**MAPK8IP3 (Mitogen-activated protein kinase 8 interacting protein 3), Macaca fascicularis**

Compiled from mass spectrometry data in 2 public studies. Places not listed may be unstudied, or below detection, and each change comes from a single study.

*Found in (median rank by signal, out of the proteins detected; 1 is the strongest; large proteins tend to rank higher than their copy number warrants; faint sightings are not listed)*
spinal cord: rank 1000 of 5200 (1 study)
cerebral cortex: rank 1100 of 5300 (1 study)

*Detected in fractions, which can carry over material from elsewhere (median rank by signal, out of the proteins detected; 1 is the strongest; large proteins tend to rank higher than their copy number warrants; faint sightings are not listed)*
cerebral cortex, synaptosomes: rank 1900 of 7900 (1 study)